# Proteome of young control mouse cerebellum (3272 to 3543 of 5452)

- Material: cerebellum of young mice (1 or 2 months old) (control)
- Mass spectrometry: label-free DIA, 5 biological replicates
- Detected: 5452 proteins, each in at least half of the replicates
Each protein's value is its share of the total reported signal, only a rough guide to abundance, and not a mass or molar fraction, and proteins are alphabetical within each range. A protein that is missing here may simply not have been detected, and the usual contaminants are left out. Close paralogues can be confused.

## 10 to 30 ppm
gene	accession	protein
Abcb10	Q9JI39	ATP-binding cassette sub-family B member 10, mitochondrial
Abcg2	Q7TMS5	Broad substrate specificity ATP-binding cassette transporter ABCG2
Acyp2	P56375	Acylphosphatase-2
Adgrg1	Q8K209	Adhesion G-protein coupled receptor G1
Adi1	Q99JT9	Acireductone dioxygenase
Adss1	P28650	Adenylosuccinate synthetase isozyme 1
Agpat4	Q8K4X7	1-acyl-sn-glycerol-3-phosphate acyltransferase delta
Amacr	O09174	Alpha-methylacyl-CoA racemase
Ankfy1	Q810B6	Rabankyrin-5
Ano10	Q8BH79	Anoctamin-10
Anxa4	P97429	Annexin A4
Ap3b1	Q9Z1T1	AP-3 complex subunit beta-1
Arhgap31	A6X8Z5	Rho GTPase-activating protein 31
Arhgef1	Q61210	Rho guanine nucleotide exchange factor 1
Arsa	P50428	Arylsulfatase A
Ash2l	Q91X20	Set1/Ash2 histone methyltransferase complex subunit ASH2
Asphd2	Q80VP9	Aspartate beta-hydroxylase domain-containing protein 2
Atrx	Q61687	Transcriptional regulator ATRX
Aup1	P70295	Lipid droplet-regulating VLDL assembly factor AUP1
Bag2	Q91YN9	BAG family molecular chaperone regulator 2
Bag5	Q8CI32	BAG family molecular chaperone regulator 5
Bcar1	Q61140	Breast cancer anti-estrogen resistance protein 1
Becn1	O88597	Beclin-1
C2cd2	E9Q3C1	C2 domain-containing protein 2
Ca9	Q8VHB5	Carbonic anhydrase 9
Camk1d	Q8BW96	Calcium/calmodulin-dependent protein kinase type 1D
Camsap1	A2AHC3	Calmodulin-regulated spectrin-associated protein 1
Cbl	P22682	E3 ubiquitin-protein ligase CBL
Ccdc43	Q9CR29	Coiled-coil domain-containing protein 43
Ccdc9	Q8VC31	Coiled-coil domain-containing protein 9
Ccdc90b	Q8C3X2	Coiled-coil domain-containing protein 90B, mitochondrial
Ccm2	Q8K2Y9	Cerebral cavernous malformations protein 2 homolog
Cdc26	Q99JP4	Anaphase-promoting complex subunit CDC26
Cdc42ep2	Q8JZX9	Cdc42 effector protein 2
Celsr2	Q9R0M0	Cadherin EGF LAG seven-pass G-type receptor 2
Ciao2a	Q9DCL2	Cytosolic iron-sulfur assembly component 2A
Clptm1	Q8VBZ3	Putative lipid scramblase CLPTM1
Cmc1	Q9CPZ8	COX assembly mitochondrial protein homolog
Cnnm2	Q3TWN3	Metal transporter CNNM2
Cnpy2	Q9QXT0	Protein canopy homolog 2
Cntn6	Q9JMB8	Contactin-6
Coa7	Q921H9	Cytochrome c oxidase assembly factor 7
Col4a1	P02463	Collagen alpha-1(IV) chain
Cops5	O35864	COP9 signalosome complex subunit 5
Coq5	Q9CXI0	2-methoxy-6-polyprenyl-1,4-benzoquinol methylase, mitochondrial
Cox20	Q9D7J4	Cytochrome c oxidase assembly protein COX20, mitochondrial
Crh	Q8CIT0	Corticoliberin
Cspg4	Q8VHY0	Chondroitin sulfate proteoglycan 4
Ctc1	Q5SUQ9	CST complex subunit CTC1
Ctif	Q6PEE2	CBP80/20-dependent translation initiation factor
Cul2	Q9D4H8	Cullin-2
Custos	Q3UY34	Protein CUSTOS
Cyb5d2	Q5SSH8	Neuferricin
Czib	Q8BHG2	CXXC motif containing zinc binding protein
Daglb	Q91WC9	Diacylglycerol lipase-beta
Ddi2	A2ADY9	Protein DDI1 homolog 2
Ddx18	Q8K363	ATP-dependent RNA helicase DDX18
Degs1	O09005	Sphingolipid delta(4)-desaturase DES1
Dffa	O54786	DNA fragmentation factor subunit alpha
Dgkq	Q6P5E8	Diacylglycerol kinase theta
Dhdh	Q9DBB8	Trans-1,2-dihydrobenzene-1,2-diol dehydrogenase
Dhps	Q3TXU5	Deoxyhypusine synthase
Dipk2a	Q3USZ8	Divergent protein kinase domain 2A
Dis3l2	Q8CI75	DIS3-like exonuclease 2
Dnajc19	Q9CQV7	Mitochondrial import inner membrane translocase subunit TIM14
Dnajc9	Q91WN1	DnaJ homolog subfamily C member 9
Dock7	Q8R1A4	Dedicator of cytokinesis protein 7
Dr1	Q91WV0	Protein Dr1
Drg2	Q9QXB9	Developmentally-regulated GTP-binding protein 2
Dtymk	P97930	Thymidylate kinase
Dyrk1a	Q61214	Dual specificity tyrosine-phosphorylation-regulated kinase 1A
Edc3	Q8K2D3	Enhancer of mRNA-decapping protein 3
Efnb3	O35393	Ephrin-B3
Eif2b5	Q8CHW4	Translation initiation factor eIF2B subunit epsilon
Elmod1	Q3V1U8	ELMO domain-containing protein 1
Elmod2	Q8BGF6	ELMO domain-containing protein 2
Elp6	Q8BK75	Elongator complex protein 6
Enpp6	Q8BGN3	Glycerophosphocholine cholinephosphodiesterase ENPP6
Erc2	Q6PH08	ERC protein 2
Erg28	Q9ERY9	Ergosterol biosynthetic protein 28 homolog
Ero1a	Q8R180	ERO1-like protein alpha
Exoc5	Q3TPX4	Exocyst complex component 5
Fdx1	P46656	Adrenodoxin, mitochondrial
Fip1l1	Q9D824	Pre-mRNA 3'-end-processing factor FIP1
Frg1	P97376	Protein FRG1
Frmd8	Q3UFK8	FERM domain-containing protein 8
Fsd1l	Q8BYN5	FSD1-like protein
Fyco1	Q8VDC1	FYVE and coiled-coil domain-containing protein 1
Galt	Q03249	Galactose-1-phosphate uridylyltransferase
Gba1	P17439	Lysosomal acid glucosylceramidase
Gcat	O88986	2-amino-3-ketobutyrate coenzyme A ligase, mitochondrial
Gldc	Q91W43	Glycine dehydrogenase (decarboxylating), mitochondrial
Gltp	Q9JL62	Glycolipid transfer protein
Gnpda1	O88958	Glucosamine-6-phosphate deaminase 1
Golga3	P55937	Golgin subfamily A member 3
Gpcpd1	Q8C0L9	Glycerophosphocholine phosphodiesterase GPCPD1
Gpld1	O70362	Phosphatidylinositol-glycan-specific phospholipase D
Grin2a	P35436	Glutamate receptor ionotropic, NMDA 2A
Gss	P51855	Glutathione synthetase
Gstm7	Q80W21	Glutathione S-transferase Mu 7
Gtf3c1	Q8K284	General transcription factor 3C polypeptide 1
Gtf3c5	Q8R2T8	General transcription factor 3C polypeptide 5
Gucy1b1	O54865	Guanylate cyclase soluble subunit beta-1
H2-D1	P01899	H-2 class I histocompatibility antigen, D-B alpha chain
Habp4	Q9JKS5	Intracellular hyaluronan-binding protein 4
Hax1	O35387	HCLS1-associated protein X-1
Hdac5	Q9Z2V6	Histone deacetylase 5
Hdhd5	Q91WM2	Haloacid dehalogenase-like hydrolase domain-containing 5
Hhatl	Q9D1G3	Protein-cysteine N-palmitoyltransferase HHAT-like protein
Hint1	P70349	Adenosine 5'-monophosphoramidase HINT1
Iap	P03975	IgE-binding protein
Igf1r	Q60751	Insulin-like growth factor 1 receptor
Igsf9b	E9PZ19	Protein turtle homolog B
Il1rap	Q61730	Interleukin-1 receptor accessory protein
Iqgap1	Q9JKF1	Ras GTPase-activating-like protein IQGAP1
Irs2	P81122	Insulin receptor substrate 2
Kcnd3	Q9Z0V1	A-type voltage-gated potassium channel KCND3
Kif1b	Q60575	Kinesin-like protein KIF1B
Kit	P05532	Mast/stem cell growth factor receptor Kit
Kpna1	Q60960	Importin subunit alpha-5
Lama2	Q60675	Laminin subunit alpha-2
Lars2	Q8VDC0	Probable leucine--tRNA ligase, mitochondrial
Lima1	Q9ERG0	LIM domain and actin-binding protein 1
Lrba	Q9ESE1	Lipopolysaccharide-responsive and beige-like anchor protein
Magi2	Q9WVQ1	Membrane-associated guanylate kinase, WW and PDZ domain-containing protein 2
Magt1	Q9CQY5	Dolichyl-diphosphooligosaccharide--protein glycosyltransferase subunit MAGT1
Maip1	Q8BHE8	m-AAA protease-interacting protein 1, mitochondrial
Map3k10	Q66L42	Mitogen-activated protein kinase kinase kinase 10
Map3k5	O35099	Mitogen-activated protein kinase kinase kinase 5
Mctp1	E9PV86	Multiple C2 and transmembrane domain-containing protein 1
Mff	Q6PCP5	Mitochondrial fission factor
Mmaa	Q8C7H1	Methylmalonic aciduria type A homolog, mitochondrial
Mocs3	A2BDX3	Adenylyltransferase and sulfurtransferase MOCS3
Mpdu1	Q9R0Q9	Mannose-P-dolichol utilization defect 1 protein
Mpi	Q924M7	Mannose-6-phosphate isomerase
Mrpl18	Q9CQL5	Large ribosomal subunit protein uL18m
Mrpl39	Q9JKF7	Large ribosomal subunit protein mL39
Mrpl49	Q9CQ40	Large ribosomal subunit protein mL49
Msantd2	Q6NZR2	Myb/SANT-like DNA-binding domain-containing protein 2
Msh2	P43247	DNA mismatch repair protein Msh2
Mtm1	Q9Z2C5	Myotubularin
Mtmr1	Q9Z2C4	Phosphatidylinositol-3-phosphate phosphatase MTMR1
Mtmr9	Q9Z2D0	Myotubularin-related protein 9
Naaa	Q9D7V9	N-acylethanolamine-hydrolyzing acid amidase
Nans	Q99J77	N-acetylneuraminate-9-phosphate synthase
Ndufaf7	Q9CWG8	Protein arginine methyltransferase NDUFAF7, mitochondrial
Nkiras2	Q9CR56	NF-kappa-B inhibitor-interacting Ras-like protein 2
Nlrx1	Q3TL44	NLR family member X1
Npl	Q9DCJ9	N-acetylneuraminate lyase
Nr3c1	P06537	Glucocorticoid receptor
Nrdc	Q8BHG1	Nardilysin
Nt5c1a	A3KFX0	Cytosolic 5'-nucleotidase 1A
Nt5c2	Q3V1L4	Cytosolic purine 5'-nucleotidase
Nubp2	Q9R061	Cytosolic Fe-S cluster assembly factor NUBP2
Nudt18	Q3U2V3	8-oxo-dGDP phosphatase NUDT18
Nup160	Q9Z0W3	Nuclear pore complex protein Nup160
Nup50	Q9JIH2	Nuclear pore complex protein Nup50
Nxf1	Q99JX7	Nuclear RNA export factor 1
Ocrl	Q6NVF0	Inositol polyphosphate 5-phosphatase OCRL
Ophn1	Q99J31	Oligophrenin-1
Osbpl9	A2A8Z1	Oxysterol-binding protein-related protein 9
P33monox	Q9DBN4	Putative monooxygenase p33MONOX
Pan3	Q640Q5	PAN2-PAN3 deadenylation complex subunit Pan3
Papss1	Q60967	Bifunctional 3'-phosphoadenosine 5'-phosphosulfate synthase 1
Pcna	P17918	Proliferating cell nuclear antigen
Pdcd2	P46718	Programmed cell death protein 2
Pepd	Q11136	Xaa-Pro dipeptidase
Pes1	Q9EQ61	Pescadillo homolog
Phc2	Q9QWH1	Polyhomeotic-like protein 2
Phykpl	Q8R1K4	5-phosphohydroxy-L-lysine phospho-lyase
Pld3	O35405	5'-3' exonuclease PLD3
Pofut2	Q8VHI3	GDP-fucose protein O-fucosyltransferase 2
Poldip2	Q91VA6	Polymerase delta-interacting protein 2
Ppil3	Q9D6L8	Peptidyl-prolyl cis-trans isomerase-like 3
Ppm1f	Q8CGA0	Protein phosphatase 1F
Prag1	Q571I4	Inactive tyrosine-protein kinase PRAG1
Prelp	Q9JK53	Prolargin
Prps1	Q9D7G0	Ribose-phosphate pyrophosphokinase 1
Psme2	P97372	Proteasome activator complex subunit 2
Psmg1	Q9JK23	Proteasome assembly chaperone 1
Ptdss2	Q9Z1X2	Phosphatidylserine synthase 2
Pten	O08586	Phosphatidylinositol 3,4,5-trisphosphate 3-phosphatase and dual-specificity protein phosphatase PTEN
Ptges2	Q8BWM0	Prostaglandin E synthase 2
Ptgr1	Q91YR9	Prostaglandin reductase 1
Ptprr	Q62132	Receptor-type tyrosine-protein phosphatase R
Rabgap1l	A6H6A9	Rab GTPase-activating protein 1-like
Rabl3	Q9D4V7	Rab-like protein 3
Ralb	Q9JIW9	Ras-related protein Ral-B
Rbbp7	Q60973	Histone-binding protein RBBP7
Rbm15	Q0VBL3	RNA-binding protein 15
Rbm19	Q8R3C6	Probable RNA-binding protein 19
Rbm27	Q5SFM8	RNA-binding protein 27
Rbsn	Q80Y56	Rabenosyn-5
Rela	Q04207	Transcription factor p65
Rere	Q80TZ9	Arginine-glutamic acid dipeptide repeats protein
Rgl3	Q3UYI5	Ral guanine nucleotide dissociation stimulator-like 3
Rims2	Q9EQZ7	Regulating synaptic membrane exocytosis protein 2
Rnf181	Q9CY62	E3 ubiquitin-protein ligase RNF181
Rnf20	Q5DTM8	E3 ubiquitin-protein ligase BRE1A
Rnf40	Q3U319	E3 ubiquitin-protein ligase BRE1B
Rptor	Q8K4Q0	Regulatory-associated protein of mTOR
Rsrc2	A2RTL5	Arginine/serine-rich coiled-coil protein 2
Sap30bp	Q02614	SAP30-binding protein
Scai	Q8C8N2	Protein SCAI
Scfd2	Q8BTY8	Sec1 family domain-containing protein 2
Scly	Q9JLI6	Selenocysteine lyase
Scn1a	A2APX8	Sodium channel protein type 1 subunit alpha
Scyl2	Q8CFE4	SCY1-like protein 2
Sdf2l1	Q9ESP1	Stromal cell-derived factor 2-like protein 1
Serpinb1b	Q8VHP7	Leukocyte elastase inhibitor B
Sgpl1	Q8R0X7	Sphingosine-1-phosphate lyase 1
Sgsm1	Q8BPQ7	Small G protein signaling modulator 1
Sh3pxd2b	A2AAY5	SH3 and PX domain-containing protein 2B
Skt	A2AQ25	Sickle tail protein
Slc25a13	Q9QXX4	Electrogenic aspartate/glutamate antiporter SLC25A13, mitochondrial
Slc38a1	Q8K2P7	Sodium-coupled neutral amino acid symporter 1
Slc43a2	Q8CGA3	Large neutral amino acids transporter small subunit 4
Smchd1	Q6P5D8	Structural maintenance of chromosomes flexible hinge domain-containing protein 1
Snph	Q80U23	Syntaphilin
Sntb2	Q61235	Beta-2-syntrophin
Snx16	Q8C080	Sorting nexin-16
Snx18	Q91ZR2	Sorting nexin-18
Snx5	Q9D8U8	Sorting nexin-5
Sort1	Q6PHU5	Sortilin
Specc1	Q5SXY1	Cytospin-B
Spg7	Q3ULF4	Mitochondrial inner membrane m-AAA protease component paraplegin
Sphkap	Q6NSW3	A-kinase anchor protein SPHKAP
Spin1	Q61142	Spindlin-1
Srp54	P14576	Signal recognition particle subunit SRP54
Srpra	Q9DBG7	Signal recognition particle receptor subunit alpha
Stard5	Q9EPQ7	StAR-related lipid transfer protein 5
Stat5b	P42232	Signal transducer and activator of transcription 5B
Stx4	P70452	Syntaxin-4
Stx7	O70439	Syntaxin-7
Sumf2	Q8BPG6	Inactive C-alpha-formylglycine-generating enzyme 2
Svop	Q8BFT9	Synaptic vesicle 2-related protein
Synj2bp	Q9D6K5	Synaptojanin-2-binding protein
Syt11	Q9R0N3	Synaptotagmin-11
Syt3	O35681	Synaptotagmin-3
Tacc1	Q6Y685	Transforming acidic coiled-coil-containing protein 1
Taf9	Q8VI33	Transcription initiation factor TFIID subunit 9
Tbc1d17	Q8BYH7	TBC1 domain family member 17
Tbc1d25	A1A5B6	TBC1 domain family member 25
Tbcd	Q8BYA0	Tubulin-specific chaperone D
Tbl2	Q9R099	Transducin beta-like protein 2
Tbrg4	Q91YM4	FAST kinase domain-containing protein 4
Thoc5	Q8BKT7	THO complex subunit 5 homolog
Timm23	Q9WTQ8	Mitochondrial import inner membrane translocase subunit Tim23
Tmem135	Q9CYV5	Transmembrane protein 135
Tnk2	O54967	Activated CDC42 kinase 1
Tp53bp1	P70399	TP53-binding protein 1
Tpd52	Q62393	Tumor protein D52
Tpgs1	Q99MS8	Tubulin polyglutamylase complex subunit 1
Trim32	Q8CH72	E3 ubiquitin-protein ligase TRIM32
Tsc22d4	Q9EQN3	TSC22 domain family protein 4
Tspan2	Q922J6	Tetraspanin-2
Tsr2	Q8C8T8	Pre-rRNA-processing protein TSR2 homolog
Ttc5	Q99LG4	Tetratricopeptide repeat protein 5
Ttl	P38585	Tubulin--tyrosine ligase
Uba6	Q8C7R4	Ubiquitin-like modifier-activating enzyme 6
Ubac1	Q8VDI7	Ubiquitin-associated domain-containing protein 1
Ube2e1	P52482	Ubiquitin-conjugating enzyme E2 E1
Ubr3	Q5U430	E3 ubiquitin-protein ligase UBR3
Ufsp2	Q99K23	Ufm1-specific protease 2
Uqcc1	Q9CWU6	Ubiquinol-cytochrome c reductase complex assembly factor 1
Usf2	Q64705	Upstream stimulatory factor 2
Vamp4	O70480	Vesicle-associated membrane protein 4
Wdr26	Q8C6G8	WD repeat-containing protein 26
Xrcc1	Q60596	DNA repair protein XRCC1
Zfand2b	Q91X58	AN1-type zinc finger protein 2B
Zfyve19	Q9DAZ9	Abscission/NoCut checkpoint regulator
Zmpste24	Q80W54	CAAX prenyl protease 1 homolog